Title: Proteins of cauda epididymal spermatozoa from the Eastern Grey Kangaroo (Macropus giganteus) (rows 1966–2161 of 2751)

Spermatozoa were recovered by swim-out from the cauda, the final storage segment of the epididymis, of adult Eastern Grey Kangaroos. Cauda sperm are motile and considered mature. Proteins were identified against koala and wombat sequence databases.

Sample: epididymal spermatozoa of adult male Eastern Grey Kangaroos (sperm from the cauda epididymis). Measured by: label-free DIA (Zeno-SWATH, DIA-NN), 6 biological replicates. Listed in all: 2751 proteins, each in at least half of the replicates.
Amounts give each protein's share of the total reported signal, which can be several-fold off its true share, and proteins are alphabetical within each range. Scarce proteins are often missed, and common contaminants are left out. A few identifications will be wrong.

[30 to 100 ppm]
Serpin domain-containing protein (A0A4X2K6J1) from Vombatus ursinus; HECT-type E3 ubiquitin transferase (A0A4X2LC09) from Vombatus ursinus; Alpha-aminoadipic semialdehyde synthase, mitochondrial (AASS) from Vombatus ursinus; 4-aminobutyrate aminotransferase, mitochondrial (ABAT) from Vombatus ursinus; ATP-binding cassette sub-family E member 1 (ABCE1) from Vombatus ursinus; Long-chain-fatty-acid--CoA ligase (ACSL1) from Phascolarctos cinereus; Gamma-adducin isoform X2 (ADD3) from Phascolarctos cinereus; Ankyrin-1 (ANK1) from Phascolarctos cinereus; Anoctamin (ANO2) from Phascolarctos cinereus; Acidic leucine-rich nuclear phosphoprotein 32 family member (ANP32E) from Phascolarctos cinereus; MICOS complex subunit (APOOL) from Vombatus ursinus; DCC-interacting protein 13-alpha (APPL1) from Vombatus ursinus; E3 ubiquitin-protein ligase ARIH1 (ARIH1) from Vombatus ursinus; V-type proton ATPase subunit C (ATP6V1C2) from Phascolarctos cinereus; BAG family molecular chaperone regulator 5 (BAG5) from Vombatus ursinus; gamma-butyrobetaine dioxygenase (BBOX1) from Vombatus ursinus.
B-cell receptor-associated protein (BCAP29) from Phascolarctos cinereus; Dehydrogenase/reductase SDR family member 6 (BDH2) from Vombatus ursinus; Chromosome 2 open reading frame 69 (C2orf69) from Vombatus ursinus; Calcyphosin isoform X2 (CAPS) from Phascolarctos cinereus; Cysteine--tRNA ligase, cytoplasmic (CARS) from Phascolarctos cinereus; Coiled-coil domain-containing protein 168 isoform X1 (CCDC168) from Phascolarctos cinereus; Coiled-coil domain-containing protein 180 isoform X1 (CCDC180) from Phascolarctos cinereus; CD2-associated protein (CD2AP) from Vombatus ursinus; Tetraspanin (CD81) from Vombatus ursinus; Cilia- and flagella-associated protein 263 (CFAP263) from Vombatus ursinus; Cilia- and flagella-associated protein 44 (CFAP44) from Phascolarctos cinereus; LOW QUALITY PROTEIN: cilia- and flagella-associated protein 47 (CFAP47) from Phascolarctos cinereus; Cilia and flagella associated protein 90 (CFAP90) from Vombatus ursinus; Cofilin 2 (CFL2) from Vombatus ursinus; Charged multivesicular body protein 1A (CHMP1A) from Vombatus ursinus; Charged multivesicular body protein 4B (CHMP4B) from Vombatus ursinus.
Chloride channel CLIC-like protein 1 (CLCC1) from Phascolarctos cinereus; ATP-dependent clpX-like chaperone, mitochondrial (CLPX) from Vombatus ursinus; Coatomer subunit epsilon (COPE) from Vombatus ursinus; COP9 signalosome complex subunit 3 (COPS3) from Vombatus ursinus; COP9 signalosome subunit 7A (COPS7A) from Vombatus ursinus; 2-methoxy-6-polyprenyl-1,4-benzoquinol methylase, mitochondrial (COQ5) from Vombatus ursinus; Ubiquinone biosynthesis protein (COQ9) from Vombatus ursinus; protein disulfide-isomerase (CRELD2) from Phascolarctos cinereus; Peroxisomal carnitine O-octanoyltransferase (CROT) from Vombatus ursinus; C-terminal-binding protein 1 (CTBP1) from Vombatus ursinus; Carboxypeptidase (CTSA) from Vombatus ursinus; Uncharacterized protein C1orf100 homolog (CUNH1orf100) from Phascolarctos cinereus; NADH-cytochrome b5 reductase (CYB5R3) from Vombatus ursinus; Cytochrome P450 family 20 subfamily A member 1 (CYP20A1) from Vombatus ursinus; Drebrin-like protein (DBNL) from Vombatus ursinus; Dephospho-CoA kinase domain-containing protein (DCAKD) from Phascolarctos cinereus.
Dynactin subunit 1 (DCTN1) from Vombatus ursinus; Peroxisomal 2,4-dienoyl-CoA reductase [(3E)-enoyl-CoA-producing] (DECR2) from Phascolarctos cinereus; Diablo IAP-binding mitochondrial protein (DIABLO) from Vombatus ursinus; Dynein regulatory complex protein 1 (DRC1) from Vombatus ursinus; Cytoplasmic dynein 1 intermediate chain 2 (DYNC1I2) from Vombatus ursinus; Dynein light intermediate chain (DYNC1LI1) from Phascolarctos cinereus; Ecm29 proteasome adaptor and scaffold (ECPAS) from Vombatus ursinus; Eukaryotic translation initiation factor 4C (EIF1AX) from Vombatus ursinus; Eukaryotic translation initiation factor 2 subunit 2 (EIF2S2) from Vombatus ursinus; Eukaryotic translation initiation factor 3 subunit D (EIF3D) from Vombatus ursinus; Eukaryotic translation initiation factor 4B (EIF4B) from Vombatus ursinus; Eukaryotic translation initiation factor 4H (EIF4H) from Vombatus ursinus; Eukaryotic translation initiation factor 5 (EIF5) from Vombatus ursinus; Eukaryotic translation initiation factor 5B (EIF5B) from Vombatus ursinus; Endoplasmic reticulum membrane protein complex subunit 7 (EMC7) from Vombatus ursinus; Protein FAM221A (FAM221A) from Phascolarctos cinereus.
Tyrosine-protein kinase (FER) from Phascolarctos cinereus; FAD synthase (FLAD1) from Phascolarctos cinereus; Far upstream element-binding protein 3 isoform X1 (FUBP3) from Phascolarctos cinereus; Polypeptide N-acetylgalactosaminyltransferase (GALNT7) from Phascolarctos cinereus; 1,4-alpha-glucan-branching enzyme (GBE1) from Phascolarctos cinereus; GCN1 activator of EIF2AK4 (GCN1) from Vombatus ursinus; Golgi to ER traffic protein 4 homolog isoform X1 (GET4) from Phascolarctos cinereus; Golgi apparatus protein 1 (GLG1) from Vombatus ursinus; GDP-mannose 4,6 dehydratase (GMDS) from Vombatus ursinus; Glucosamine 6-phosphate N-acetyltransferase (GNPNAT1) from Phascolarctos cinereus; Golgi SNAP receptor complex member 2 (GOSR2) from Vombatus ursinus; Glycerophosphocholine phosphodiesterase GPCPD1 (GPCPD1) from Phascolarctos cinereus; Heteroous nuclear ribonucleoprotein U like 1 (HNRNPUL1) from Vombatus ursinus; small monomeric GTPase (HRAS) from Vombatus ursinus; Inactive hydroxysteroid dehydrogenase-like protein 1 (HSDL1) from Vombatus ursinus; Heat shock protein beta-1 (HSPB1) from Vombatus ursinus.
Isoleucine--tRNA ligase, cytoplasmic (IARS1) from Vombatus ursinus; Inositol polyphosphate 5-phosphatase K isoform X1 (INPP5K) from Phascolarctos cinereus; Dynein regulatory complex protein 10 (IQCD) from Vombatus ursinus; KH domain-containing, RNA-binding, signal transduction-associated protein 1 (KHDRBS1) from Vombatus ursinus; small monomeric GTPase (KRAS) from Phascolarctos cinereus; medium-chain acyl-CoA ligase (LOC110193490) from Phascolarctos cinereus; Alpha-N-acetylglucosaminidase (LOC110198459) from Phascolarctos cinereus; LOW QUALITY PROTEIN: ATPase family AAA domain-containing protein 3-like (LOC110200806) from Phascolarctos cinereus; Rap1 GTPase-GDP dissociation stimulator 1-like isoform X1 (LOC110201591) from Phascolarctos cinereus; Acidic leucine-rich nuclear phosphoprotein 32 family member (LOC110202124) from Phascolarctos cinereus; Serine/threonine-protein phosphatase (LOC110202369) from Phascolarctos cinereus; Disintegrin and metalloproteinase domain-containing protein 18-like isoform X1 (LOC110207565) from Phascolarctos cinereus; EF-hand calcium-binding domain-containing protein 11 (LOC110215833) from Phascolarctos cinereus; SCAN box domain-containing protein (LOC114027008) from Vombatus ursinus; IF rod domain-containing protein (LOC114029806) from Vombatus ursinus; Acyl-CoA thioesterase 6 (LOC114030078) from Vombatus ursinus.
AAA+ ATPase domain-containing protein (LOC114032244) from Vombatus ursinus; Xaa-Pro dipeptidase (LOC114046951) from Vombatus ursinus; Tubulin-specific chaperone E (LOC114049682) from Vombatus ursinus; RAB3 GTPase activating non-catalytic protein subunit 2 (LOC114049732) from Vombatus ursinus; Signal recognition particle 9 kDa protein (LOC114050105) from Vombatus ursinus; Family with sequence similarity 126 member A (LOC114050461) from Vombatus ursinus; Alpha-tubulin N-acetyltransferase 1 (LOC114053621) from Vombatus ursinus; Leucine-rich PPR motif-containing protein, mitochondrial (LRPPRC) from Phascolarctos cinereus; Leucine-rich repeat-containing protein 43 (LRRC43) from Phascolarctos cinereus; Mitochondrial calcium uniporter regulator 1 (MCUR1) from Phascolarctos cinereus; Melanoma inhibitory activity protein 2 (MIA2) from Phascolarctos cinereus; Protein MIX23 (MIX23) from Vombatus ursinus; MORN repeat-containing protein 5 (MORN5) from Phascolarctos cinereus; Mitochondrial ribosomal protein S22 (MRPS22) from Vombatus ursinus; Monofunctional C1-tetrahydrofolate synthase, mitochondrial (MTHFD1L) from Vombatus ursinus; Bifunctional methylenetetrahydrofolate dehydrogenase/cyclohydrolase, mitochondrial (MTHFD2) from Phascolarctos cinereus.
Myosin-10 (MYH10) from Vombatus ursinus; Myosin-9 (MYH9) from Phascolarctos cinereus; Unconventional myosin-Ib (MYO1B) from Vombatus ursinus; Nascent polypeptide-associated complex subunit alpha (NACA) from Phascolarctos cinereus; Alpha-galactosidase (NAGA) from Vombatus ursinus; Neural cell adhesion molecule 2 (NCAM2) from Phascolarctos cinereus; NADH dehydrogenase [ubiquinone] 1 beta subcomplex subunit 8, mitochondrial (NDUFB8) from Vombatus ursinus; NmrA-like family domain-containing protein 1 (NMRAL1) from Vombatus ursinus; Nucleolar protein 58 (NOP58) from Phascolarctos cinereus; NPC intracellular cholesterol transporter 2 (NPC2) from Vombatus ursinus; diphosphoinositol-polyphosphate diphosphatase (NUDT3) from Vombatus ursinus; Nuclear pore glycoprotein p62 (NUP62) from Phascolarctos cinereus; Oxysterol-binding protein (OSBP) from Phascolarctos cinereus; Prenylcysteine oxidase 1 like (PCYOX1L) from Vombatus ursinus; Programmed cell death protein 10 (PDCD10) from Vombatus ursinus; Programmed cell death protein 4 (PDCD4) from Vombatus ursinus.
Retinal rod rhodopsin-sensitive cGMP 3',5'-cyclic phosphodiesterase subunit delta (PDE6D) from Vombatus ursinus; Peroxisomal membrane protein PEX14 (PEX14) from Vombatus ursinus; Prefoldin subunit 4 (PFDN4) from Phascolarctos cinereus; Prefoldin subunit 6 (PFDN6) from Vombatus ursinus; Peptidyl-prolyl cis-trans isomerase (PIN1) from Vombatus ursinus; Presequence protease, mitochondrial (PITRM1) from Vombatus ursinus; Polymerase delta-interacting protein 2 (POLDIP2) from Vombatus ursinus; Serine/threonine-protein phosphatase (PPEF1) from Phascolarctos cinereus; Peptidyl-prolyl cis-trans isomerase (PPIL1) from Phascolarctos cinereus; Inositol hexakisphosphate and diphosphoinositol-pentakisphosphate kinase (PPIP5K2) from Phascolarctos cinereus; Protein phosphatase 1B (PPM1B) from Vombatus ursinus; Serine/threonine-protein phosphatase 2A 56 kDa regulatory subunit (PPP2R5E) from Vombatus ursinus; Major prion protein (PRNP) from Phascolarctos cinereus; Pre-mRNA-processing-splicing factor 8 (PRPF8) from Vombatus ursinus; Phosphoribosyl pyrophosphate synthase-associated protein 2 (PRPSAP2) from Vombatus ursinus; Protein PRRC1 (PRRC1) from Vombatus ursinus.
Polypyrimidine tract-binding protein 1 (PTBP1) from Vombatus ursinus; Ras-related protein Rab-25 (RAB25) from Vombatus ursinus; Ras-related protein Rab-28 isoform X1 (RAB28) from Phascolarctos cinereus; small monomeric GTPase (RAB5B) from Vombatus ursinus; small monomeric GTPase (RALB) from Vombatus ursinus; Arginine--tRNA ligase, cytoplasmic (RARS1) from Vombatus ursinus; NADP-retinol dehydrogenase (RDH11) from Vombatus ursinus; Receptor expression-enhancing protein (REEP4) from Phascolarctos cinereus; Regulator of microtubule dynamics protein 3 (RMDN3) from Phascolarctos cinereus; E3 ubiquitin-protein ligase RNF170 (RNF170) from Phascolarctos cinereus; 40S ribosomal protein S10 (RPS10) from Phascolarctos cinereus; Ribosomal protein S6 kinase (RPS6KA3) from Vombatus ursinus; Serine--tRNA ligase, cytoplasmic (SARS) from Phascolarctos cinereus; Carboxypeptidase (SCPEP1) from Phascolarctos cinereus; Short chain dehydrogenase/reductase family 39U member 1 (SDR39U1) from Vombatus ursinus; Protein SEC13 homolog (SEC13) from Phascolarctos cinereus.
SEC14 like lipid binding 2 (SEC14L2) from Vombatus ursinus; SEC23-interacting protein (SEC23IP) from Vombatus ursinus; Protein transport protein Sec24D (SEC24D) from Phascolarctos cinereus; Protein transport protein Sec61 subunit beta (SEC61B) from Phascolarctos cinereus; Splicing factor 3B subunit 3 (SF3B3) from Vombatus ursinus; SH3 domain-binding glutamic acid-rich-like protein (SH3BGRL3) from Vombatus ursinus; Nucleotide exchange factor SIL1 (SIL1) from Phascolarctos cinereus; Solute carrier family 25 member 41 (SLC25A41) from Vombatus ursinus; Structural maintenance of chromosomes protein (SMC1A) from Phascolarctos cinereus; Small nuclear ribonucleoprotein E (SNRPE) from Phascolarctos cinereus; Sorting nexin-1 (SNX1) from Vombatus ursinus; Spectrin alpha chain, erythrocytic 1 (SPTA1) from Vombatus ursinus; Signal recognition particle subunit SRP68 (SRP68) from Vombatus ursinus; Serine/arginine-rich splicing factor 7 (SRSF7) from Phascolarctos cinereus; Small RNA binding exonuclease protection factor La (SSB) from Vombatus ursinus; non-specific serine/threonine protein kinase (STK39) from Vombatus ursinus.
ATP-dependent RNA helicase SUPV3L1, mitochondrial (SUPV3L1) from Vombatus ursinus; Tubulin-folding cofactor B (TBCB) from Phascolarctos cinereus; Transducin beta-like protein 2 (TBL2) from Phascolarctos cinereus; tRNA(His) guanylyltransferase (THG1L) from Vombatus ursinus; Thimet oligopeptidase (THOP1) from Vombatus ursinus; Thy-1 membrane glycoprotein (THY1) from Vombatus ursinus; Mitochondrial import inner membrane translocase subunit (TIMM8A) from Phascolarctos cinereus; Transmembrane 9 superfamily member (TM9SF1) from Vombatus ursinus; Transmembrane and ubiquitin-like domain-containing protein 1 (TMUB1) from Vombatus ursinus; Thioredoxin-related transmembrane protein 2 (TMX2) from Vombatus ursinus; Toll-interacting protein (TOLLIP) from Phascolarctos cinereus; CCA tRNA nucleotidyltransferase 1, mitochondrial (TRNT1) from Phascolarctos cinereus; Translin associated factor X interacting protein 1 (TSNAXIP1) from Vombatus ursinus; Gamma-tubulin complex component 6 (TUBGCP6) from Vombatus ursinus; Ubiquitin domain-containing protein 1 (UBTD1) from Phascolarctos cinereus; Tetraspanin (UPK1B) from Vombatus ursinus.
vesicle-fusing ATPase (VPS4A) from Vombatus ursinus; Exportin-T (XPOT) from Vombatus ursinus; CAAX prenyl protease (ZMPSTE24) from Vombatus ursinus; Zinc ribbon domain containing 2 (ZNRD2) from Vombatus ursinus.